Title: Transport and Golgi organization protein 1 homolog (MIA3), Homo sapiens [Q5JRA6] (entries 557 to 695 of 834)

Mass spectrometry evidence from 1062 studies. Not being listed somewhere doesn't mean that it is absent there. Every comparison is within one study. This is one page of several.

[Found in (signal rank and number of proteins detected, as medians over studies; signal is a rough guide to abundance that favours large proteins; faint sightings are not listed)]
• SK-MEL-239 cells  no. 2800 of 4700 (1 study)
• stem cell-derived islets  no. 2800 of 4700 (1 study)
• HEK293A cells  no. 2700 of 4400 (1 study)
• diffuse intrinsic pontine glioma cells  no. 2500 of 3800 (1 study)
• monocyte-derived mature dendritic cells (Homo sapiens with Human alphaherpesvirus 1)  no. 2600 of 3900 (1 study)
• H1299 cells  no. 3600 of 7500 (2 studies, 3600 to 3700)
• H9 embryonic stem cells  no. 2800 of 4600 (1 study)
• Flp-In 293 cells  no. 3700 of 7700 (1 study)
• iPSC-derived midbrain progenitor cells  no. 3400 of 6700 (1 study)
• stem cell-derived cardiomyocyte aggregates  no. 2600 of 4000 (1 study)
• MV4-11 cells  no. 3500 of 6700 (5 studies, 1700 to 4300)
• brain  no. 3200 of 5700 (2 studies)
• CA1 region of hippocampus  no. 3100 of 5300 (1 study)
• lymphoma cell lines  no. 4100 of 9100 (1 study)
• endothelial colony forming cells  no. 3900 of 8300 (1 study)
• leukemic stem/progenitor cells  no. 3800 of 7800 (1 study)
• cardiac fibroblasts  no. 2700 of 3900 (1 study)
• DU145 cells  no. 3400 of 6200 (2 studies, 2400 to 4300)
• LPS141 cells  no. 3500 of 6600 (1 study)
• myocardium  no. 3300 of 6000 (1 study)
• colorectal tumor  no. 3400 of 6100 (3 studies, 2000 to 3500)
• iPSC-derived cardiomyocyte differentiation culture  no. 2900 of 4400 (1 study)
• gingival fibroblasts (Homo sapiens with Human alphaherpesvirus 1)  no. 3100 of 5200 (1 study)
• MelJuSo cells  no. 3100 of 5000 (2 studies, 2300 to 3900)
• interventricular septum  no. 3300 of 5400 (1 study)
• skin tumor  no. 3600 of 6500 (1 study)
• JeKo-1 cells  no. 3300 of 5500 (1 study)
• CD34+ bone marrow cells  no. 2900 of 4100 (1 study)
• KURAMOCHI cells  no. 3200 of 5100 (1 study)
• subcutaneous adipose tissue  no. 3100 of 4800 (2 studies, 2600 to 3600)
• OVSAHO cells  no. 3100 of 5000 (1 study)
• mobilized peripheral blood CD34+ cells  no. 4100 of 8300 (1 study)
• hippocampus  no. 3300 of 5300 (1 study)
• NCI-H2030 cells  no. 3400 of 5600 (2 studies, 2700 to 4000)
• SW1463 cells  no. 4200 of 8600 (1 study)
• memory T cells  no. 3400 of 5500 (1 study)
• CD4+CCR6- T cells  no. 3200 of 5000 (1 study)
• IGROV1 cells  no. 3300 of 5200 (1 study)
• iPSC-derived dopaminergic neurons  no. 4300 of 8800 (1 study)
• melanoma  no. 4000 of 7400 (2 studies, 3100 to 4900)
• SW480 cells  no. 3900 of 6900 (7 studies, 920 to 5000)
• SK-N-BE(2)-C cells  no. 3200 of 4700 (1 study)
• HUVEC-CS cells  no. 3600 of 5900 (1 study)
• jejunal enteroids  no. 3900 of 6700 (1 study)
• A549-ACE2 cells (Homo sapiens with Severe acute respiratory syndrome-related coronavirus)  no. 3600 of 5700 (1 study)
• QBI-293 cells  no. 4000 of 7000 (1 study)
• low-grade serous ovarian carcinoma cell lines  no. 3500 of 5500 (1 study)
• intestinal organoid monolayers (Homo sapiens with microbial community)  no. 3800 of 6300 (1 study)
• jejunal enterocytes  no. 3800 of 6200 (1 study)
• anterior lens capsule  no. 3600 of 5500 (1 study)
• organotypic epidermis  no. 4000 of 6700 (1 study)
• jejunal mucosa  no. 3900 of 6400 (1 study)
• naive T cells  no. 3600 of 5400 (1 study)
• temporal cortex  no. 3700 of 5300 (1 study)
• SK-MEL-2 cells  no. 4100 of 6600 (1 study)
• microglia  no. 4500 of 7200 (1 study)

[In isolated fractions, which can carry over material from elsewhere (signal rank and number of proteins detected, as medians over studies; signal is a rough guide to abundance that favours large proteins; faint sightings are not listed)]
• HEK293T cells, REEP5-positive ER membrane vesicles  no. 24 of 3700 (1 study)
• MCF-12F cells, mitochondria  no. 51 of 2100 (1 study)
• HEK293T cells, SEC61b-positive ER membrane vesicles  no. 56 of 1700 (1 study)
• HEK293T cells, microsomes  no. 120 of 6400 (1 study)
• plasma cells, cell surface  no. 97 of 3500 (1 study)
• PC-3 cells, membranes  no. 120 of 4600 (1 study)
• retinal pigment epithelium, mitochondria-enriched fraction  no. 140 of 4100 (1 study)
• HepG2 cells, mitochondria  no. 92 of 1700 (1 study)
• metastatic melanoma tissue, extracellular vesicles  no. 200 of 6000 (1 study)
• fibroblasts, organelles  no. 230 of 6700 (1 study)
• fibroblasts, organelles (Homo sapiens with Murine respirovirus)  no. 250 of 6700 (1 study)
• adipocytes, mitochondria  no. 140 of 2000 (1 study)
• lung adenocarcinoma cell lines, membranes  no. 170 of 2200 (1 study)
• pancreatic cancer stem cells, culture medium  no. 140 of 1400 (1 study)
• T47D cells, mitochondria  no. 200 of 2100 (1 study)
• Huh7 cells, cytoplasm  no. 340 of 5700 (1 study)
• Ewing sarcoma xenograft tumors, plasma membrane (Homo sapiens with Mus musculus)  no. 210 of 1800 (1 study)
• fibroblasts, nucleus (Homo sapiens with Murine respirovirus)  no. 410 of 6600 (1 study)
• fibroblasts, nucleus  no. 430 of 6600 (1 study)
• pancreatic cancer cell lines, nucleus  no. 320 of 2800 (1 study)
• liver, microsomes  no. 370 of 3800 (1 study)
• K562 cells, lysosomes  no. 440 of 3700 (1 study)
• K562 cells, mitochondria  no. 410 of 3100 (1 study)
• SK-BR-3 cells, membranes  no. 370 of 2500 (1 study)
• K562 cells, NP-40-soluble fraction  no. 560 of 5400 (1 study)
• HEK293 cells, mitochondria  no. 460 of 3400 (5 studies, 230 to 1100)
• HEK293 cells, exported nanoparticle-condensate complexes  no. 400 of 2500 (1 study)
• PNT2 cells, membranes  no. 470 of 3000 (1 study)
• Caco-2 cells, membranes  no. 490 of 2600 (1 study)
• fibroblasts, mitochondria  no. 500 of 2300 (1 study)
• glioblastoma cells, mitochondria-associated membranes  no. 940 of 7500 (1 study)
• pancreatic cancer cell lines, cell surface  no. 650 of 3600 (1 study)
• MOLM-13 cells, mitochondria  no. 530 of 2100 (1 study)
• HEK293T cells, lysosomes  no. 620 of 2700 (1 study)
• hippocampus, lysis buffer extract  no. 790 of 4300 (1 study)
• PC-3 cells, extracellular vesicles  no. 780 of 3600 (1 study)
• MRC-5 cells, membranes  no. 710 of 2800 (1 study)
• rhabdomyosarcoma cells, membranes  no. 920 of 4500 (1 study)
• HCT116 cells, membranes  no. 670 of 2400 (1 study)
• HEK293 cells, soluble fraction  no. 920 of 4300 (1 study)
• retina, lysis buffer extract  no. 960 of 4400 (1 study)
• NB-EBC1 cells, plasma membrane  no. 1100 of 5000 (1 study)
• IMR-5 cells, plasma membrane  no. 1000 of 4500 (1 study)
• HCT116 cells, mitochondria  no. 790 of 2700 (1 study)
• liver, low-speed pellet  no. 920 of 3600 (1 study)
• K562 cells, lysosomal insoluble fraction  no. 950 of 3600 (1 study)
• RPMI 8226 cells, cell surface  no. 930 of 3400 (1 study)
• LNCaP cells, extracellular vesicles  no. 1000 of 3800 (1 study)
• retina, RIPA buffer extract  no. 1200 of 4600 (1 study)
• engineered vascular tissue, soluble extract  no. 1600 of 8100 (1 study)
• A549 cells, early endosomes (Homo sapiens with Influenza A virus)  no. 1600 of 7400 (1 study)
• neuroblastoma xenograft, plasma membrane  no. 1200 of 4300 (1 study)
• cerebral cortex, microvessels  no. 1800 of 6100 (1 study)

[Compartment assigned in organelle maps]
• endoplasmic reticulum  U2OS cells, Flp-In 293 cells, MRC-5 cells, fibroblasts, HFFF2 cells, liver, HEK293 cells, SGBS adipocytes, THP-1 cells, iNeurons, CFBE41o- cells, A549 cells

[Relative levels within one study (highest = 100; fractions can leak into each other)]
• HCC1419 cells 100, HCC38 cells 44, MDA-MB-157 cells 36, T47D cells 34, down to CAL-51 cells 22
• MDA-MB-453 cells 100, SUM185PE cells 90, HCC1937 cells 54, HCC1599 cells 43, down to HCC2157 cells 31
• hepatocytes 100, hepatic stellate cells 32, Kupffer cells 30, liver sinusoidal endothelial cells 11
• SUP-B15 cells cell surface 100, BV-173 cells cell surface 35, RS4;11 cells cell surface 29, TOM-1 cells cell surface 28, down to EBV B lymphoblastoid cells cell surface 7
• HL-60 cells 100, ML-2 cells 68, SKM-1 cells 66, NB4 cells 65, down to UT-7 cells 31
• RPMI-7951 cells 100, A375 cells 58, G-361 cells 50, SK-MEL-3 cells 49, down to SK-MEL-1 cells 24
• TT cells 100, KYSE-270 cells 85, SU.86.86 cells 48, COR-L24 cells 39
• fractions of trophectoderm stem cells: nanovesicles 100, whole 45
• SK-N-AS cells 100, HEK293T cells 69, CAL-33 cells 45, Jurkat cells 22
• Huh7 cells 100, HuH-1 cells 67, SNU-387 cells 54, Hep3B cells 48, down to HLE cells 22
• LNCaP cells 100, K562 cells 35, HEK293 cells 29, GAMG cells 24, down to MCF7 cells 7
• Huh7 cells 100, HuH-1 cells 67, PH5CH-LTm cells 60, PH5CM-LTb1 cells 53, down to HLE cells 22
• NCI-H1437 cells culture medium 100, NCI-H1975 cells culture medium 34, NCI-H23 cells culture medium 26
• MDA-MB-231 cells mitochondria 100, MCF-12F cells mitochondria 57, T47D cells mitochondria 21
• fractions of HEK293T cells: REEP5-positive ER membrane vesicles 100, microsomes 16, whole 6
• fractions of HEK293T cells: SEC61b-positive ER membrane vesicles 100, microsomes 27, whole 11
• fractions of MDA-MB-231 cells: large extracellular vesicles 100, motile vesicles 79, blebbisomes 45, small extracellular vesicles 7

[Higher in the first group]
• 6 Gy irradiation (48 h) vs untreated, in PBRM1 knockout cells, in human 1BR3-hTERT immortalized fibroblasts: 1.6× (n=2)
• 22Rv1 prostate cancer cells vs benign RWPE-1 cells, both in MEM, in human 22Rv1 prostate cancer cells vs human RWPE-1 benign prostate epithelial cells: 1.9× (n=3)
• term vs second trimester gestation, in extracellular vesicles isolated from human amniotic fluid: quantified only in Term (n=6)
• EBV infection (2 days) vs uninfected, in primary B cells isolated from human peripheral blood and cultured: 1.4× (n=3)
• EBV infection (28 days) vs uninfected, in primary B cells isolated from human peripheral blood and cultured: 1.4× (n=3)
• COVID-19 patients vs healthy controls, in high-abundance-protein-depleted serum from adult humans: 1.4× (n=7)
• adipogenic differentiation (14 days) vs undifferentiated, in human bone marrow-derived mesenchymal stromal cells expanded in culture: 1.7× (n=5)
• STM METTL3 inhibitor vs DMSO, in cultured human cells: 1.4× (n=4)
• 60 days of differentiation vs undifferentiated stem cells, in human neocortex-derived neuroepithelial stem cell cultures: 2.4× (n=3)
• 90 days of differentiation vs undifferentiated stem cells, in human neocortex-derived neuroepithelial stem cell cultures: 1.9× (n=3)
• 5 µM FRB44 vs untreated, in patient-derived GNS166 glioma stem cells cultured as adherent neural stem cell cultures: 1.9× (n=4)
• 5 µM FRB56 vs untreated, in patient-derived GNS166 glioma stem cells cultured as adherent neural stem cell cultures: 2× (n=4)